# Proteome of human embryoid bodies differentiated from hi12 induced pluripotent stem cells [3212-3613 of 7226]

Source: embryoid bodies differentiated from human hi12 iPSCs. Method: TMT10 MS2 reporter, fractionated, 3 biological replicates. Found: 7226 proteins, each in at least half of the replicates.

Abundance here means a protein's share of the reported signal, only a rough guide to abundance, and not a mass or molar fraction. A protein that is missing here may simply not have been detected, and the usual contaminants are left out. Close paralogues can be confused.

  WIPI2; 81 ppm
  WRNIP1; 81 ppm
  CMAS; 80 ppm
  CCNB1; 80 ppm
  CNPY3; 80 ppm
  SUMO2; 80 ppm
  ZNF219; 80 ppm
  NT5DC1; 80 ppm
  IPO11; 80 ppm
  UHRF2; 80 ppm
  RAC1; 80 ppm
  ATAD3A; 80 ppm
  TRAPPC11; 80 ppm
  GTF2B; 80 ppm
  IKBKB; 80 ppm
  LONP2; 80 ppm
  RP2; 80 ppm
  ZBTB1; 80 ppm
  PDCD2; 80 ppm
  SUCLG1; 80 ppm
  RASA1; 80 ppm
  VPS33A; 80 ppm
  AHDC1; 80 ppm
  BDH2; 80 ppm
  TARS2; 80 ppm
  TIPRL; 80 ppm
  MTHFD2; 80 ppm
  PPP2R3B; 80 ppm
  NTPCR; 80 ppm
  CLDN6; 80 ppm
  CALCOCO2; 79 ppm
  COPS7A; 79 ppm
  ATAD1; 79 ppm
  IGBP1; 79 ppm
  FUNDC2; 79 ppm
  PI4K2A; 79 ppm
  SSNA1; 79 ppm
  TOM1; 79 ppm
  TIMELESS; 79 ppm
  BCAM; 79 ppm
  EPHX1; 79 ppm
  RPL27A; 79 ppm
  SCML2; 79 ppm
  ARMCX3; 79 ppm
  PDXK; 79 ppm
  PTP4A2; 79 ppm
  TGFB1I1; 79 ppm
  NSA2; 79 ppm
  BACH1; 79 ppm
  CDC20; 79 ppm
  SURF1; 79 ppm
  CRYZL1; 79 ppm
  ENO3; 79 ppm
  CCDC43; 79 ppm
  UBE2I; 79 ppm
  RAD23A; 79 ppm
  CLPTM1; 79 ppm
  PRPF38B; 78 ppm
  MED30; 78 ppm
  MID1; 78 ppm
  REEP5; 78 ppm
  GPRASP2; 78 ppm
  FNTA; 78 ppm
  SRGAP1; 78 ppm
  RAB8A; 78 ppm
  TLK1; 78 ppm
  HDDC2; 78 ppm
  OPLAH; 78 ppm
  RTCA; 78 ppm
  PRKCD; 78 ppm
  RPUSD2; 78 ppm
  RBSN; 78 ppm
  NDUFS2; 78 ppm
  VPS52; 78 ppm
  SEPTIN8; 78 ppm
  MEX3A; 78 ppm
  SEPTIN6; 78 ppm
  OTUD7B; 78 ppm
  DHX34; 77 ppm
  PRORP; 77 ppm
  SLC35A4; 77 ppm
  LIMD1; 77 ppm
  DPM1; 77 ppm
  RBIS; 77 ppm
  DNAJC1; 77 ppm
  MRPS6; 77 ppm
  ARL8A; 77 ppm
  ANKS1A; 77 ppm
  ARHGAP29; 77 ppm
  DNAJC19; 77 ppm
  ATPAF1; 77 ppm
  AGPAT5; 77 ppm
  PTPN2; 77 ppm
  HDAC6; 77 ppm
  INTS6; 77 ppm
  USP1; 77 ppm
  CDK2AP1/CDK2AP2; 77 ppm
  GEMIN6; 77 ppm
  COA6; 77 ppm
  TMSB4X; 77 ppm
  LDAH; 76 ppm
  SV2A; 76 ppm
  ERO1A; 76 ppm
  RANBP9; 76 ppm
  MIEF1; 76 ppm
  WBP4; 76 ppm
  EIF2B1; 76 ppm
  AGAP3; 76 ppm
  NSMCE2; 76 ppm
  ARPC3; 76 ppm
  TMLHE; 76 ppm
  EIF4E; 76 ppm
  DIABLO; 76 ppm
  MRPL49; 76 ppm
  GOLPH3L; 76 ppm
  OCIAD2; 76 ppm
  PRDX4; 76 ppm
  NR6A1; 76 ppm
  RPS4Y1; 76 ppm
  NUMB; 76 ppm
  RTKN; 76 ppm
  ING3; 76 ppm
  ASAH1; 76 ppm
  TIMM21; 76 ppm
  ASPM; 76 ppm
  DHCR7; 76 ppm
  SLAIN2; 76 ppm
  RHOG; 75 ppm
  EIF2AK4; 75 ppm
  MBOAT7; 75 ppm
  PEX19; 75 ppm
  PIMREG; 75 ppm
  CDC42BPA; 75 ppm
  QNG1; 75 ppm
  MCAM; 75 ppm
  ECH1; 75 ppm
  ATP6V1F; 75 ppm
  ERCC5; 75 ppm
  VPS35L; 75 ppm
  TMED2; 75 ppm
  UQCRQ; 75 ppm
  GTF2H1; 75 ppm
  BICD1; 75 ppm
  NGLY1; 75 ppm
  TACC1; 75 ppm
  AFAP1; 75 ppm
  CSNK1E; 75 ppm
  TUBB2A; 75 ppm
  NDUFS3; 75 ppm
  SSBP3; 75 ppm
  DCXR; 75 ppm
  EXTL3; 75 ppm
  UTP25; 75 ppm
  ING5; 75 ppm
  EIF2B2; 74 ppm
  LDLR; 74 ppm
  FLAD1; 74 ppm
  CTSZ; 74 ppm
  CDK9; 74 ppm
  RAD54L2; 74 ppm
  POLR3D; 74 ppm
  TOLLIP; 74 ppm
  TSEN54; 74 ppm
  LZIC; 74 ppm
  UNK; 74 ppm
  SELENOH; 74 ppm
  PRKRIP1; 74 ppm
  RSRC1; 74 ppm
  MMP14; 74 ppm
  DIAPH2; 74 ppm
  PHF8; 74 ppm
  CHLSN; 74 ppm
  JAG1; 74 ppm
  VPS26A; 74 ppm
  CD276; 74 ppm
  MSI2; 74 ppm
  HERC4; 74 ppm
  COPS7B; 74 ppm
  NDUFB9; 74 ppm
  CRELD1; 74 ppm
  PFDN4; 74 ppm
  GPX1; 74 ppm
  ELP3; 74 ppm
  NPTN; 74 ppm
  GNPDA1; 74 ppm
  NHSL1; 74 ppm
  NFYC; 74 ppm
  GCDH; 74 ppm
  CNOT11; 74 ppm
  EXOSC2; 74 ppm
  LRSAM1; 74 ppm
  MED6; 73 ppm
  DPP9; 73 ppm
  FBLN1; 73 ppm
  SALL3; 73 ppm
  PSMB4; 73 ppm
  CDC123; 73 ppm
  SINHCAF; 73 ppm
  NIPSNAP2; 73 ppm
  NHERF2; 73 ppm
  RNASEH2B; 73 ppm
  USP25; 73 ppm
  RIC8B; 73 ppm
  DNAAF2; 73 ppm
  CASP2; 73 ppm
  NMT2; 73 ppm
  UBE2G1; 73 ppm
  PTCD1; 73 ppm
  RAB23; 72 ppm
  KNSTRN; 72 ppm
  SMTN; 72 ppm
  CAT; 72 ppm
  POLR1C; 72 ppm
  GTF2E2; 72 ppm
  MAPRE3; 72 ppm
  GBA1; 72 ppm
  SLC4A7; 72 ppm
  UBXN1; 72 ppm
  DHRS7; 72 ppm
  THADA; 72 ppm
  RC3H1; 72 ppm
  TK1; 72 ppm
  INTS11; 72 ppm
  PACSIN3; 72 ppm
  ARHGEF10; 72 ppm
  EIF2D; 72 ppm
  APBB2; 72 ppm
  ARHGAP18; 72 ppm
  GRB10; 72 ppm
  MRPS2; 72 ppm
  PRDX5; 72 ppm
  GNA11; 72 ppm
  PLD3; 72 ppm
  MOB1A/MOB1B; 72 ppm
  NAGK; 72 ppm
  TOPBP1; 72 ppm
  METTL2A; 72 ppm
  CMSS1; 72 ppm
  RPL38; 72 ppm
  CCND1; 72 ppm
  TTC17; 72 ppm
  ZC3H3; 71 ppm
  GAN; 71 ppm
  LCLAT1; 71 ppm
  EMC2; 71 ppm
  ATAD2B; 71 ppm
  ETFDH; 71 ppm
  DCUN1D1; 71 ppm
  NHP2; 71 ppm
  PVR; 71 ppm
  APRT; 71 ppm
  NUDT12; 71 ppm
  RAB3D; 71 ppm
  TRAPPC13; 71 ppm
  WDFY1; 71 ppm
  ERAP1; 71 ppm
  USP3; 71 ppm
  FAM193A; 71 ppm
  ARMCX2; 71 ppm
  NPC1; 71 ppm
  CTSK; 71 ppm
  C12orf57; 71 ppm
  AK4; 71 ppm
  ORC4; 71 ppm
  ENOPH1; 71 ppm
  STX4; 70 ppm
  SLIRP; 70 ppm
  CDK5RAP3; 70 ppm
  PEX14; 70 ppm
  TXNL4A; 70 ppm
  MYO1E; 70 ppm
  HNMT; 70 ppm
  PANK4; 70 ppm
  MED4; 70 ppm
  NSMCE4A; 70 ppm
  TRAPPC9; 70 ppm
  MAK16; 70 ppm
  DNAJB5; 70 ppm
  ZZEF1; 70 ppm
  C1orf174; 70 ppm
  ACOT9; 70 ppm
  AP2S1; 70 ppm
  INO80; 70 ppm
  GSTM3; 70 ppm
  PPP1CC; 70 ppm
  RPS26/RPS26P11; 70 ppm
  WNK2; 70 ppm
  NACC1; 70 ppm
  MINPP1; 70 ppm
  ATP6V1H; 70 ppm
  MTG1; 70 ppm
  PREPL; 70 ppm
  PDIA5; 70 ppm
  BRAT1; 70 ppm
  ELMO1; 70 ppm
  GMNN; 70 ppm
  USP32; 70 ppm
  ASAP1; 70 ppm
  MTMR9; 70 ppm
  TFB2M; 70 ppm
  TTN; 69 ppm
  TIGAR; 69 ppm
  HSD17B12; 69 ppm
  DOCK11; 69 ppm
  NAB2; 69 ppm
  SNTB2; 69 ppm
  COG5; 69 ppm
  LYRM7; 69 ppm
  DNPEP; 69 ppm
  GET3; 69 ppm
  ARHGEF12; 69 ppm
  KIF3B; 69 ppm
  COL4A2; 69 ppm
  PRKAA1; 69 ppm
  PRPS2; 69 ppm
  KANK1; 69 ppm
  H3-3A; 69 ppm
  FDX1; 69 ppm
  KCTD10; 69 ppm
  MAPKAPK2; 69 ppm
  PRKCA; 69 ppm
  ATF6; 69 ppm
  MFGE8; 69 ppm
  WDR59; 69 ppm
  HEATR6; 69 ppm
  DCP1B; 69 ppm
  MICU1; 68 ppm
  C2orf49; 68 ppm
  EMILIN1; 68 ppm
  HAUS1; 68 ppm
  CLSTN1; 68 ppm
  TERF2; 68 ppm
  ZNF195; 68 ppm
  PPP1R9A; 68 ppm
  LMO4; 68 ppm
  PEA15; 68 ppm
  AAK1; 68 ppm
  MECP2; 68 ppm
  MBD4; 68 ppm
  VTI1A; 68 ppm
  BROX; 68 ppm
  ACAD8; 68 ppm
  SAP30L; 68 ppm
  YJU2; 68 ppm
  GGA1; 68 ppm
  AK1; 68 ppm
  SLC25A15; 68 ppm
  DCTPP1; 68 ppm
  SENP3; 68 ppm
  SAMHD1; 68 ppm
  MEAK7; 68 ppm
  CRIP2; 68 ppm
  DHTKD1; 68 ppm
  DDX51; 68 ppm
  DTD1; 68 ppm
  MAP4K5; 68 ppm
  TCEAL4; 68 ppm
  EPHB4; 68 ppm
  TAF6L; 67 ppm
  SEC61B; 67 ppm
  OBSL1; 67 ppm
  SFN; 67 ppm
  RASA2; 67 ppm
  BEND3; 67 ppm
  FIBP; 67 ppm
  DAG1; 67 ppm
  DECR1; 67 ppm
  CFL2; 67 ppm
  ATP5PF; 67 ppm
  SCAMP3; 67 ppm
  BPGM; 67 ppm
  SESN3; 67 ppm
  ATP6V0A2; 67 ppm
  TENT4B; 67 ppm
  TASOR2; 67 ppm
  TOP3A; 67 ppm
  EXT2; 67 ppm
  MND1; 67 ppm
  SPTY2D1; 67 ppm
  CCDC85C; 67 ppm
  GOLM2; 67 ppm
  RABL6; 67 ppm
  AAAS; 67 ppm
  ATP6V1D; 67 ppm
  CHEK2; 67 ppm
  SYNM; 67 ppm
  ANO10; 67 ppm
  MRGBP; 67 ppm
  CCDC25; 67 ppm
  USF2; 67 ppm
  PRPF39; 67 ppm
  RBMX2; 67 ppm
  BABAM2; 67 ppm
  REEP6; 66 ppm
  EP300; 66 ppm
  TRIM25; 66 ppm
  NFKB2; 66 ppm
  RAD54B; 66 ppm
  L1RE1; 66 ppm
  DNAJC21; 66 ppm
  TIMM8B; 66 ppm
  IRF3; 66 ppm